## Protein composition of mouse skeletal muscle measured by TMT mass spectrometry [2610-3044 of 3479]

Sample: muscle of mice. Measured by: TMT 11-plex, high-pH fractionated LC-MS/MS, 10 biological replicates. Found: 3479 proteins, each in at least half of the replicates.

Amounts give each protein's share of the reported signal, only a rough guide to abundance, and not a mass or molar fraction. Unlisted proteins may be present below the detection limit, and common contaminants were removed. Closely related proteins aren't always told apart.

| rank | gene | accession | share (ppm) |
| --- | --- | --- | --- |
| 2610 | Rnf185 | Q91YT2 | 14 |
| 2611 | Slc4a4 | E9Q8N8 | 14 |
| 2612 | Lrrc4c | Q8C031 | 14 |
| 2613 | Ggt5 | Q9Z2A9 | 14 |
| 2614 | Skic3 | F8VPK0 | 14 |
| 2615 | Clptm1 | Q8VBZ3 | 14 |
| 2616 | Actr10 | Q9QZB7 | 14 |
| 2617 | Myg1 | Q8R038 | 14 |
| 2618 | Cpe | Q00493 | 14 |
| 2619 | Dkc1 | Q3TI79 | 14 |
| 2620 | Stx1b | P61264 | 14 |
| 2621 | Art1 | Q545U9 | 14 |
| 2622 | Tmx4 | Q8C0L0 | 14 |
| 2623 | Scfd1 | Q8BRF7 | 14 |
| 2624 | Cetn2 | Q9R1K9 | 14 |
| 2625 | Dpysl5 | Q9EQF6 | 14 |
| 2626 | Rabep1 | O35551 | 14 |
| 2627 | Dhrs7b | I7DM66 | 14 |
| 2628 | Sacs | E9QNY8 | 14 |
| 2629 | Dab2 | A0A0R4J104 | 14 |
| 2630 | Rap2c | Q8BU31 | 14 |
| 2631 | Mrps21 | Q059G7 | 14 |
| 2632 | Cutc | Q9D8X1 | 14 |
| 2633 | Ptgr3 | Q8BGC4 | 14 |
| 2634 | Vps4b | Q3TN07 | 14 |
| 2635 | Fbxo6 | Q9QZN4 | 14 |
| 2636 | Slc4a1 | P04919 | 14 |
| 2637 | Plaat3 | Q8R3U1 | 14 |
| 2638 | Rhob | P62746 | 14 |
| 2639 | Epm2aip1 | Q8VEH5 | 14 |
| 2640 | Naa20 | Q9DB82 | 14 |
| 2641 | Zranb2 | B2RRT9 | 14 |
| 2642 | Ndufaf7 | Q9CWG8 | 14 |
| 2643 | Gnaq | P21279 | 14 |
| 2644 | Myoc | Q05AC1 | 14 |
| 2645 | Rnf14 | Q9JI90 | 14 |
| 2646 | Eif2b2 | Q8BK57 | 14 |
| 2647 | Crbn | Q8C7D2 | 14 |
| 2648 | Dap | Q91XC8 | 13 |
| 2649 | Stx5a | I1E4X1 | 13 |
| 2650 | Mrpl15 | Q9CPR5 | 13 |
| 2651 | Ccdc134 | Q8C7V8 | 13 |
| 2652 | Wdr26 | Q8C6G8 | 13 |
| 2653 | Pptc7 | Q6NVE9 | 13 |
| 2654 | Odr4 | Q4PJX1 | 13 |
| 2655 | Tmed4 | Q8R1V4 | 13 |
| 2656 | Eif2b1 | Q3UZR8 | 13 |
| 2657 | Abcd3 | P55096 | 13 |
| 2658 | Tsn | Q62348 | 13 |
| 2659 | Tbcel | Q8C5W3 | 13 |
| 2660 | Dhrs1 | Q99L04 | 13 |
| 2661 | Arpp19 | E9Q827 | 13 |
| 2662 | Cpeb3 | A0A0R4J102 | 13 |
| 2663 | Plcl2 | Q8K394 | 13 |
| 2664 | Nudt4 | Q4FJR0 | 13 |
| 2665 | Tbce | Q8CIV8 | 13 |
| 2666 | Fbln2 | P37889 | 13 |
| 2667 | Sec31b | Q3TZ89 | 13 |
| 2668 | Slk | O54988 | 13 |
| 2669 | Dhx29 | Q6PGC1 | 13 |
| 2670 | Tbcc | A0A0R4J0M1 | 13 |
| 2671 | Vkorc1l1 | Q6TEK5 | 13 |
| 2672 | Golga2 | E9PUQ5 | 13 |
| 2673 | Mag | P20917 | 13 |
| 2674 | Mrpl57 | Q9CQF8 | 13 |
| 2675 | Otud4 | B2RRE7 | 13 |
| 2676 | Crem | P27699 | 13 |
| 2677 | Mcur1 | Q9CXD6 | 13 |
| 2678 | Asah1 | Q3TWT5 | 13 |
| 2679 | Dnajb6 | O54946 | 13 |
| 2680 | H3c1 | P68433 | 13 |
| 2681 | Flad1 | Q8R123 | 13 |
| 2682 | Ahcyl1 | Q80SW1 | 13 |
| 2683 | Rp2 | Q9EPK2 | 13 |
| 2684 | Mstn | O08689 | 13 |
| 2685 | Amy1 | P00687 | 13 |
| 2686 | Kif13b | A0A286YCV9 | 13 |
| 2687 | Ash2l | Q91X20 | 13 |
| 2688 | Magt1 | A2ADH1 | 13 |
| 2689 | Sf3b6 | P59708 | 13 |
| 2690 | Sf3a2 | G3UVU2 | 13 |
| 2691 | Fkbp8 | O35465 | 13 |
| 2692 | Mrpl14 | Q9D1I6 | 13 |
| 2693 | Gfpt1 | P47856 | 13 |
| 2694 | Pnpla7 | A2AJ88 | 13 |
| 2695 | Pcnt | F8VPV0 | 13 |
| 2696 | Zng1 | Q8VEH6 | 13 |
| 2697 | Polr2c | A0A1D5RML8 | 13 |
| 2698 | Mapk3 | Q63844 | 12 |
| 2699 | Gmppb | Q8BTZ7 | 12 |
| 2700 | Pycr2 | Q3TMZ1 | 12 |
| 2701 | Pdcd6 | P12815 | 12 |
| 2702 | Myo1b | Q7TQD7 | 12 |
| 2703 | Ipo4 | Q8VI75 | 12 |
| 2704 | Mrpl40 | Q3UKS6 | 12 |
| 2705 | Clcn1 | Q64347 | 12 |
| 2706 | Hsbp1 | Q9CQZ1 | 12 |
| 2707 | Acsl3 | Q9CZW4 | 12 |
| 2708 | Thbs1 | Q80YQ1 | 12 |
| 2709 | Mrpl44 | Q9CY73 | 12 |
| 2710 | FAM120A | Q6A0A9 | 12 |
| 2711 | Ppm1g | Q61074 | 12 |
| 2712 | Spg7 | Q3ULF4 | 12 |
| 2713 | Dip2c | B2RQ71 | 12 |
| 2714 | Abhd16a | Q9Z1Q2 | 12 |
| 2715 | Nhlrc2 | B2RR26 | 12 |
| 2716 | Nceh1 | Q8BLF1 | 12 |
| 2717 | Mlst8 | Q9DCJ1 | 12 |
| 2718 | Minpp1 | Q9Z2L6 | 12 |
| 2719 | Atg3 | Q9CPX6 | 12 |
| 2720 | Nufip2 | Q5F2E7 | 12 |
| 2721 | Ube2d3 | A0A0G2JGL0 | 12 |
| 2722 | Dad1 | P61804 | 12 |
| 2723 | Gstm4 | Q8R5I6 | 12 |
| 2724 | Cmpk2 | Q3U5Q7 | 12 |
| 2725 | Arrb1 | J3QNU6 | 12 |
| 2726 | Sun1 | Q9D666 | 12 |
| 2727 | Gria4 | C9K0Y7 | 12 |
| 2728 | Plekhf1 | Q3TB82 | 12 |
| 2729 | Eif2b3 | B1AUN2 | 12 |
| 2730 | Ube2g2 | Q3UWG7 | 12 |
| 2731 | Snrnp40 | Q6PE01 | 12 |
| 2732 | Gtf2i | Q9ESZ8 | 12 |
| 2733 | Mob2 | A0A1B0GR18 | 12 |
| 2734 | Exosc8 | Q571G2 | 12 |
| 2735 | Rbm22 | Q8BHS3 | 12 |
| 2736 | Vamp3 | P63024 | 12 |
| 2737 | Phyhd1 | A0A0R4J137 | 12 |
| 2738 | Fndc1 | E9Q043 | 12 |
| 2739 | Eef1akmt1 | A0A0D2X7Z2 | 12 |
| 2740 | Seh1l | Q8R2U0 | 12 |
| 2741 | Eefsec | Q3TAF0 | 12 |
| 2742 | Wasf2 | Q3T9Z7 | 12 |
| 2743 | Syap1 | Q9D5V6 | 12 |
| 2744 | Exoc4 | Q69ZD1 | 12 |
| 2745 | Tial1 | Q545C1 | 12 |
| 2746 | Focad | A2AKG8 | 12 |
| 2747 | Sco1 | Q5SUD5 | 12 |
| 2748 | Kif2c | Q8BU22 | 12 |
| 2749 | Prkg1 | P0C605 | 12 |
| 2750 | Dpy30 | Q99LT0 | 11 |
| 2751 | Trip12 | G5E870 | 11 |
| 2752 | Adck1 | Q9D0L4 | 11 |
| 2753 | Pycr3 | Q9DCC4 | 11 |
| 2754 | Dyrk1a | A9C475 | 11 |
| 2755 | Plcb4 | Q91UZ1 | 11 |
| 2756 | AK157302 | I3ITR1 | 11 |
| 2757 | Mtrex | Q9CZU3 | 11 |
| 2758 | Cdc42bpb | B2RQQ7 | 11 |
| 2759 | Ptp4a2 | O70274 | 11 |
| 2760 | Slc1a5 | Q5U647 | 11 |
| 2761 | Mkln1 | O89050 | 11 |
| 2762 | Vps26b | Q8C0E2 | 11 |
| 2763 | Mrpl47 | Q8K2Y7 | 11 |
| 2764 | Ccdc124 | Q9D8X2 | 11 |
| 2765 | Gadd45gip1 | Q9CR59 | 11 |
| 2766 | Mark3 | A0A1Y7VNZ6 | 11 |
| 2767 | Prpf3 | Q3UT19 | 11 |
| 2768 | Septin4 | P28661 | 11 |
| 2769 | Get4 | Q9D1H7 | 11 |
| 2770 | Ube2z | Q3UE37 | 11 |
| 2771 | Pigk | Q8BL63 | 11 |
| 2772 | Cygb | Q9CX80 | 11 |
| 2773 | Ctnnd1 | E9Q8Z8 | 11 |
| 2774 | Dnase2a | Q3UM14 | 11 |
| 2775 | Ergic1 | Q69ZP5 | 11 |
| 2776 | Pck1 | Q8BSX3 | 11 |
| 2777 | Elp1 | Q7TT37 | 11 |
| 2778 | Cherp | G5E8I8 | 11 |
| 2779 | Ppl | Q9R269 | 11 |
| 2780 | Pck2 | A0A0R4J0G0 | 11 |
| 2781 | Clpp | O88696 | 11 |
| 2782 | Aebp1 | Q640N1 | 11 |
| 2783 | Arhgef6 | F6WMJ3 | 11 |
| 2784 | Trappc4 | Q9ES56 | 11 |
| 2785 | Npl | Q9DCJ9 | 11 |
| 2786 | Stard7 | F7BBA2 | 11 |
| 2787 | Uqcc1 | Q9CWU6 | 11 |
| 2788 | Lrg1 | Q91XL1 | 11 |
| 2789 | Cdc26 | Q99JP4 | 11 |
| 2790 | Gnai1 | B2RSH2 | 11 |
| 2791 | Kank2 | Q8BX02 | 11 |
| 2792 | Tpsb2 | B5A5B2 | 11 |
| 2793 | Dido1 | Q8C9B9 | 11 |
| 2794 | Bax | Q3TXJ7 | 11 |
| 2795 | Tsr2 | H7BWY8 | 11 |
| 2796 | Ngp | O08692 | 11 |
| 2797 | Znf512 | Q69Z99 | 11 |
| 2798 | Enah | A0A0A6YW06 | 11 |
| 2799 | Mrps30 | Q9D0G0 | 11 |
| 2800 | Cilp2 | D3Z7H8 | 11 |
| 2801 | Styxl2 | Q148W8 | 11 |
| 2802 | Pcp4l1 | Q6W8Q3 | 11 |
| 2803 | C8b | Q8BH35 | 11 |
| 2804 | Sephs2 | P97364 | 11 |
| 2805 | Mrpl18 | Q9CQL5 | 11 |
| 2806 | Eif2d | A0A0R4J298 | 11 |
| 2807 | Supt4h1a | P63271 | 11 |
| 2808 | Bccip | Q9CWI3 | 11 |
| 2809 | Son | H9KV00 | 11 |
| 2810 | Ksr1 | Q61097 | 11 |
| 2811 | Tomm40 | Q9QYA2 | 10 |
| 2812 | Shoc2 | O88520 | 10 |
| 2813 | Exoc8 | Q6PGF7 | 10 |
| 2814 | Mindy1 | Q76LS9 | 10 |
| 2815 | Ndel1 | Q9ERR1 | 10 |
| 2816 | Trappc11 | B2RXC1 | 10 |
| 2817 | Cfd | Q3UP47 | 10 |
| 2818 | Azgp1 | Q64726 | 10 |
| 2819 | Stk38l | Q7TSE6 | 10 |
| 2820 | Pde4d | E9PVU7 | 10 |
| 2821 | Cpa3 | P15089 | 10 |
| 2822 | Fip1l1 | Q9D824 | 10 |
| 2823 | Gga1 | Q8R0H9 | 10 |
| 2824 | Trim47 | Q8C0E3 | 10 |
| 2825 | Sdf2l1 | Q9ESP1 | 10 |
| 2826 | Ppm1f | Q8CGA0 | 10 |
| 2827 | Pon1 | P52430 | 10 |
| 2828 | Myo7b | Q99MZ6 | 10 |
| 2829 | Sbspon | Q3UPR9 | 10 |
| 2830 | Epb41l1 | A2AUK8 | 10 |
| 2831 | Arhgef10l | A2AWP8 | 10 |
| 2832 | Skic8 | A0MNP4 | 10 |
| 2833 | Usp10 | P52479 | 10 |
| 2834 | Nt5c2 | E9Q9M1 | 10 |
| 2835 | Thumpd3 | P97770 | 10 |
| 2836 | Iqsec1 | E9PUA3 | 10 |
| 2837 | Slc25a24 | Q8BMD8 | 10 |
| 2838 | Apom | Q8VC79 | 10 |
| 2839 | Lmf2 | Q8C3X8 | 10 |
| 2840 | Lsm14a | Q8K2F8 | 10 |
| 2841 | Pspc1 | Q8R326 | 10 |
| 2842 | Tfrc | Q542D9 | 9.9 |
| 2843 | Hp | Q61646 | 9.9 |
| 2844 | Mt2 | P02798 | 9.9 |
| 2845 | Gnpat | Q3TKG9 | 9.9 |
| 2846 | Ddx23 | D3Z0M9 | 9.9 |
| 2847 | Nhp2 | Q9CRB2 | 9.9 |
| 2848 | Macf1 | E9PVY8 | 9.8 |
| 2849 | Ncln | Q8VCM8 | 9.8 |
| 2850 | Taok1 | B2RX66 | 9.8 |
| 2851 | Ctps1 | P70698 | 9.8 |
| 2852 | Hmgb3 | Q544R9 | 9.8 |
| 2853 | Steap4 | Q923B6 | 9.8 |
| 2854 | Rab22a | P35285 | 9.8 |
| 2855 | Trim55 | G3X8Y1 | 9.8 |
| 2856 | Tor1aip2 | Q8BYU6 | 9.8 |
| 2857 | Mat1a | Q91X83 | 9.7 |
| 2858 | Arhgap12 | S4R221 | 9.7 |
| 2859 | Sp100 | Q8C405 | 9.7 |
| 2860 | Snrpb2 | Q9CQI7 | 9.7 |
| 2861 | Nucb2 | P81117 | 9.7 |
| 2862 | Fah | P35505 | 9.7 |
| 2863 | Usf2 | Q64705 | 9.6 |
| 2864 | Ecsit | A0A0R4J174 | 9.6 |
| 2865 | Adi1 | Q99JT9 | 9.6 |
| 2866 | Hikeshi | Q9DD02 | 9.6 |
| 2867 | Nfkb2 | Q4U105 | 9.6 |
| 2868 | Ddx18 | Q8K363 | 9.6 |
| 2869 | Mrps16 | Q9CPX7 | 9.6 |
| 2870 | Sntb2 | B7ZNU9 | 9.6 |
| 2871 | Msrb2 | Q78J03 | 9.5 |
| 2872 | Hectd3 | Q3U487 | 9.5 |
| 2873 | Gpatch8 | A2A6A1 | 9.5 |
| 2874 | Sf3b1 | G5E866 | 9.5 |
| 2875 | Cyfip2 | Q5SQX6 | 9.5 |
| 2876 | Appl2 | Q3TB15 | 9.5 |
| 2877 | Mvb12b | Q6KAU4 | 9.4 |
| 2878 | Grcc10 | O35127 | 9.4 |
| 2879 | Mrps18b | Q3TKB7 | 9.4 |
| 2880 | Limd2 | Q8BGB5 | 9.4 |
| 2881 | Ndufaf4 | Q9D1H6 | 9.4 |
| 2882 | Chtop | Q9CY57 | 9.4 |
| 2883 | Efemp1 | Q8BPB5 | 9.4 |
| 2884 | Tmem65 | Q4VAE3 | 9.4 |
| 2885 | Ppig | A2AR02 | 9.4 |
| 2886 | Brk1 | Q91VR8 | 9.4 |
| 2887 | Mtmr1 | I7HJQ9 | 9.4 |
| 2888 | Gid8 | Q9D7M1 | 9.4 |
| 2889 | Esyt2 | Q3TZZ7 | 9.3 |
| 2890 | Arfgap3 | A0A0R4J0T8 | 9.3 |
| 2891 | Poldip2 | Q91VA6 | 9.3 |
| 2892 | Ly6c1 | A0A087WNZ5 | 9.3 |
| 2893 | Prkag3 | Q8BGM7 | 9.3 |
| 2894 | Srp9 | Q3UIK3 | 9.3 |
| 2895 | Q7M0F4 | Q7M0F4 | 9.3 |
| 2896 | Tbc1d5 | A0A286YDB3 | 9.2 |
| 2897 | Ndufaf6 | A2AIL4 | 9.2 |
| 2898 | Fastkd2 | Q922E6 | 9.2 |
| 2899 | Hmgn3 | Q9DCB1 | 9.2 |
| 2900 | Aamp | J3QN89 | 9.2 |
| 2901 | Rcc1 | Q6PFB2 | 9.2 |
| 2902 | Cnrip1 | Q5M8N0 | 9.2 |
| 2903 | Man2c1 | A0A1S6GWG9 | 9.2 |
| 2904 | Tprg1l | Q9DBS2 | 9.1 |
| 2905 | Ret | P35546 | 9.1 |
| 2906 | COX1 | A0A023J612 | 9.1 |
| 2907 | Mark2 | E9QMP6 | 9.1 |
| 2908 | Lmod1 | Q3V0B5 | 9.1 |
| 2909 | Snap23 | Q9D3L3 | 9.1 |
| 2910 | Tmx3 | Q8BXZ1 | 9 |
| 2911 | Prpsap2 | Q5SWZ0 | 9 |
| 2912 | Agrn | M0QWP1 | 9 |
| 2913 | Wdsub1 | Q9D0I6 | 9 |
| 2914 | Fblim1 | Q71FD7 | 9 |
| 2915 | Mmab | Q9D273 | 9 |
| 2916 | Aak1 | Q3UHJ0 | 9 |
| 2917 | Hccs | P53702 | 8.9 |
| 2918 | Ppp2r5e | Q61151 | 8.9 |
| 2919 | Rps6kb2 | Q9Z1M4 | 8.9 |
| 2920 | Coq4 | B9EID1 | 8.8 |
| 2921 | Casp8 | A0A087WQT6 | 8.8 |
| 2922 | Tomm22 | Q9CPQ3 | 8.8 |
| 2923 | Trmt112 | Q5M8M3 | 8.8 |
| 2924 | Rbfox2 | Q8BP71 | 8.8 |
| 2925 | Csnk1d | Q3USK2 | 8.7 |
| 2926 | Echdc1 | Q9D9V3 | 8.7 |
| 2927 | Srm | Q3UJL7 | 8.7 |
| 2928 | Dclk1 | Q8CHG1 | 8.7 |
| 2929 | Fen1 | Q8C5X6 | 8.7 |
| 2930 | Ptcd3 | Q14C51 | 8.7 |
| 2931 | Pkn2 | Q8BWW9 | 8.7 |
| 2932 | Smad1 | P70340 | 8.7 |
| 2933 | St3gal6 | Q8VIB3 | 8.7 |
| 2934 | Spcs2 | A0A140LHG8 | 8.7 |
| 2935 | Cdk5rap3 | Q3TLJ5 | 8.6 |
| 2936 | Emd | O08579 | 8.6 |
| 2937 | Selenoo | B9EJ24 | 8.6 |
| 2938 | Prdx4 | O08807 | 8.6 |
| 2939 | Mbl2 | Q3UEK1 | 8.6 |
| 2940 | Zer1 | Q80ZJ6 | 8.6 |
| 2941 | Psme3 | Q4FK54 | 8.6 |
| 2942 | Stt3b | A0A0R4J0D3 | 8.6 |
| 2943 | Vps45 | P97390 | 8.6 |
| 2944 | Mospd1 | Q8VEL0 | 8.6 |
| 2945 | Mrps11 | Q3U8Y1 | 8.6 |
| 2946 | Fntb | D3YWJ4 | 8.5 |
| 2947 | Stim2 | B2RQE3 | 8.5 |
| 2948 | Brox | Q8K2Q7 | 8.5 |
| 2949 | Ubfd1 | Q78JW9 | 8.5 |
| 2950 | Pik3r1 | P26450 | 8.5 |
| 2951 | 3110040N11Rik | Q3TDI7 | 8.5 |
| 2952 | Pgrmc1 | O55022 | 8.5 |
| 2953 | Ecm1 | Q3TDX7 | 8.5 |
| 2954 | Rars2 | Q3U186 | 8.5 |
| 2955 | Maz | A0A0U1RNL9 | 8.5 |
| 2956 | H2ac21 | Q64522 | 8.5 |
| 2957 | Akr1b8 | P45377 | 8.4 |
| 2958 | Naga | Q3U6T2 | 8.4 |
| 2959 | Nln | Q91YP2 | 8.4 |
| 2960 | Nanp | Q9CPT3 | 8.4 |
| 2961 | Trappc2l | Q9JME7 | 8.4 |
| 2962 | Ppat | Q3UGA8 | 8.4 |
| 2963 | Hsdl1 | Q8BTX9 | 8.4 |
| 2964 | Ptpn6 | P29351 | 8.4 |
| 2965 | Vezf1 | Q5SXC4 | 8.4 |
| 2966 | Ccdc51 | Q3URS9 | 8.4 |
| 2967 | Vamp5 | Q5M9K2 | 8.4 |
| 2968 | Slc8a3 | S4R2P9 | 8.4 |
| 2969 | Tmem126a | Q9D8Y1 | 8.4 |
| 2970 | Arhgef1 | Q61210 | 8.3 |
| 2971 | Mta1 | M1VMF6 | 8.3 |
| 2972 | Serf2 | P84102 | 8.3 |
| 2973 | Ivns1abp | Q920Q8 | 8.3 |
| 2974 | Rab3gap2 | E9QKE4 | 8.3 |
| 2975 | Cyp2d22 | Q91W87 | 8.3 |
| 2976 | Eppk1 | Q8R0W0 | 8.3 |
| 2977 | Dnase1l1 | Q9D7J6 | 8.3 |
| 2978 | Acot7 | E9PYH2 | 8.3 |
| 2979 | Gpc6 | Q8R3X6 | 8.3 |
| 2980 | Mapk8 | G3X8U9 | 8.3 |
| 2981 | Fmnl2 | A2APV2 | 8.2 |
| 2982 | Pfkp | Q8C605 | 8.2 |
| 2983 | Ntmt1 | Q8R2U4 | 8.2 |
| 2984 | Cd200 | O54901 | 8.2 |
| 2985 | Ppp6r2 | G3X9K4 | 8.2 |
| 2986 | Cnpy3 | Q9DAU1 | 8.2 |
| 2987 | Phospho2 | Q9D9M5 | 8.2 |
| 2988 | Akap9 | E9QQ10 | 8.2 |
| 2989 | Cacng1 | O70578 | 8.2 |
| 2990 | Pcmtd1 | Q3TM36 | 8.1 |
| 2991 | Ermp1 | Q3UVK0 | 8.1 |
| 2992 | Q61667 | Q61667 | 8.1 |
| 2993 | Ogfr | Q80UU6 | 8.1 |
| 2994 | Aldh1a7 | O35945 | 8.1 |
| 2995 | Slc43a2 | Q8CGA3 | 8.1 |
| 2996 | Mrpl13 | Q9D1P0 | 8.1 |
| 2997 | Sh2d4b | A6X942 | 8.1 |
| 2998 | Thoc2 | B1AZI6 | 8.1 |
| 2999 | Bola3 | E9PX89 | 8.1 |
| 3000 | Q91WE4 | Q91WE4 | 8.1 |
| 3001 | Pcolce | D3YUE2 | 8 |
| 3002 | Mrpl50 | Q8VDT9 | 8 |
| 3003 | Ndufaf3 | Q9JKL4 | 8 |
| 3004 | Myo6 | V9GX76 | 8 |
| 3005 | Prmt9 | F8WIU7 | 8 |
| 3006 | Serpine2 | Q07235 | 8 |
| 3007 | Coa5 | Q99M07 | 8 |
| 3008 | Cpt1a | A8ASF5 | 8 |
| 3009 | Nup107 | Q569X8 | 8 |
| 3010 | Gapvd1 | Q6PAR5 | 8 |
| 3011 | Ptbp3 | G3UXA6 | 8 |
| 3012 | Psmb8 | A0A068BIT8 | 7.9 |
| 3013 | Vps53 | Q3TJT1 | 7.9 |
| 3014 | Inpp1 | P49442 | 7.9 |
| 3015 | Cd55 | Q61475 | 7.9 |
| 3016 | Pwp1 | Q99LL5 | 7.9 |
| 3017 | Guf1 | Q8C3X4 | 7.9 |
| 3018 | Elp2 | Q91WG4 | 7.9 |
| 3019 | Thy1 | P01831 | 7.8 |
| 3020 | Tnpo2 | Q99LG2 | 7.8 |
| 3021 | Tnpo3 | Q6P2B1 | 7.8 |
| 3022 | Rpa2 | Q62193 | 7.8 |
| 3023 | Slc16a1 | Q3TRK9 | 7.8 |
| 3024 | Enpp4 | Q8BTJ4 | 7.8 |
| 3025 | Diaph2 | K4PWM5 | 7.7 |
| 3026 | Mtif2 | Q91YJ5 | 7.7 |
| 3027 | Bcs1l | Q9CZP5 | 7.7 |
| 3028 | Nup214 | Q80U93 | 7.7 |
| 3029 | Psat1 | Q3ULZ3 | 7.7 |
| 3030 | Bcas1 | Q80YN3 | 7.7 |
| 3031 | Tpd52l1 | B2RUC1 | 7.7 |
| 3032 | Engase | Q8BX80 | 7.6 |
| 3033 | Nfatc1 | B5B2N2 | 7.6 |
| 3034 | Colgalt1 | Q8K297 | 7.6 |
| 3035 | Nos1 | F8WGF2 | 7.6 |
| 3036 | Aacs | Q9D2R0 | 7.6 |
| 3037 | Pdxdc1 | Q99K01 | 7.6 |
| 3038 | Lpcat3 | Q91V01 | 7.6 |
| 3039 | Plp1 | Q3UYM8 | 7.6 |
| 3040 | Arfrp1 | Q8BXL7 | 7.5 |
| 3041 | Tpbgl | Q8C013 | 7.5 |
| 3042 | Bst2 | Q8R2Q8 | 7.5 |
| 3043 | Mrpl49 | Q9CQ40 | 7.5 |
| 3044 | Rilpl1 | Q9JJC6 | 7.5 |